Title: Bacillus subtilis ycsE (5-amino-6-(5-phospho-D-ribitylamino)uracil phosphatase YcsE)

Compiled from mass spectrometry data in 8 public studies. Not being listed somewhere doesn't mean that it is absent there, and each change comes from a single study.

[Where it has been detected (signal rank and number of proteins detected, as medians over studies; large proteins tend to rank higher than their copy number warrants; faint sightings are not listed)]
spores and germinating cells  rank 290 of 1500 (1 study)
spores  rank 390 of 1300 (1 study)
pellicle biofilm  rank 610 of 2500 (1 study)
cultured cells  rank 600 of 1700 (5 studies, 510 to 860)

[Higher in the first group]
Bacillus subtilis PY79 wild-type cells; 3% ethanol (60 min) vs untreated: 2.5-fold (n=3)
Bacillus subtilis PY79 cells with clean deletion of rsbRA-rsbS and all other stressosome components; 3% ethanol (60 min) vs untreated, in stressosome deletion strain: 2.9-fold (n=3)
Bacillus subtilis PY79 cells with stop codons in rsbRA and rsbS and deletion of other stressosome components; 3% ethanol (60 min) vs untreated, in rsbRA/rsbS stop-codon strain: 2.6-fold (n=3)
Bacillus subtilis cultures grown in LB medium at 37 °C; 30 min at 54 °C vs before heat shock, ymcA deletion: 2.1-fold (n=3)
Bacillus subtilis cultures grown in LB medium at 37 °C; 60 min at 54 °C vs before heat shock, ymcA deletion: 2-fold (n=3)

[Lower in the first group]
Bacillus subtilis 168 cells grown in LB; transition phase vs late exponential phase, (p)ppGpp0 mutant: 1.7-fold (n=4)